# Caenorhabditis elegans Large ribosomal subunit protein uL23A (rpl-23A.1)

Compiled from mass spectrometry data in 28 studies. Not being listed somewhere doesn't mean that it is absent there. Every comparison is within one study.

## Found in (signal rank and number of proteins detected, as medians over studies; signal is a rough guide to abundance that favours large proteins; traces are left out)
- L4 larva — no. 150 of 3800 (2 studies, 130 to 180)
- adult worm — no. 140 of 2100 (1 study)
- intestine — no. 150 of 2100 (1 study)
- whole body — no. 260 of 5100 (7 studies, 82 to 1100)
- larva — no. 210 of 3300 (1 study)
- whole organism — no. 250 of 4100 (6 studies, 120 to 420)
- whole animal — no. 400 of 4300 (3 studies, 210 to 1100)
- gravid adult — no. 360 of 3400 (1 study)
- young adult — no. 440 of 3000 (4 studies, 270 to 580)
- whole worm — no. 310 of 1400 (1 study)
- dauer larva — no. 520 of 3100 (1 study)
- gonad — no. 750 of 2500 (1 study)

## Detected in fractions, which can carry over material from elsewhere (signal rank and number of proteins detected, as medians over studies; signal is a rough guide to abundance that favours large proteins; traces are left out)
- L4 larva, mitochondria — no. 60 of 5900 (1 study)
- whole animal, polysomes — no. 150 of 2900 (1 study)
- whole animal, insoluble fraction — no. 250 of 3900 (1 study)
- whole-animal lysate, soluble fraction — no. 410 of 4000 (1 study)
- whole-animal lysate, insoluble fraction — no. 430 of 2700 (1 study)

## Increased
- whole daf-2(e1370) mutant Caenorhabditis elegans larvae; L3 larvae (exiting dauer) vs dauer larvae: 4.4× (n=3)
- insoluble fraction of lysate from non-synchronized hsp-17 deletion Caenorhabditis elegans heated at 37 °C; added Hsp16.2 vs no added chaperone: 4.9× (n=4)

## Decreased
- single whole adult Caenorhabditis elegans worms; adult day 10 vs adult day 1: 5.6× (n=10)
- single whole adult Caenorhabditis elegans worms; adult day 5 vs adult day 1: 3.8× (n=11)
- single whole adult Caenorhabditis elegans worms; adult day 10 vs adult day 5: 1.5× (n=10)
- soluble fraction of lysate from non-synchronized hsp-17 deletion Caenorhabditis elegans heated at 37 °C; added Hsp17 vs no added chaperone: 1.7× (n=4)
- whole adult C. elegans worms; day 5 vs day 1 of adulthood, wild type: 1.6× (n=4)
- whole adult C. elegans worms; day 15 vs day 1 of adulthood, wild type: 2.2× (n=4)
- whole adult Caenorhabditis elegans worms fed E. coli HT115; adult day 12 vs adult day 2, both control RNAi: 2.6× (n=5)
- whole 4-day-old adult Caenorhabditis elegans EG1285 unc-47p::GFP GABAergic reporter worms; 200 µg/mL silica nanoparticles vs water mock control: 1.5× (n=6)

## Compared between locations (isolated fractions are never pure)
- Caenorhabditis elegans; gonad vs intestine, single-worm tissue: 11× lower (n=6)
- Caenorhabditis elegans; gonad vs intestine, tissue pooled from five worms: 16× lower (n=4)
- Caenorhabditis elegans; gonad vs intestine: 22× lower (n=3)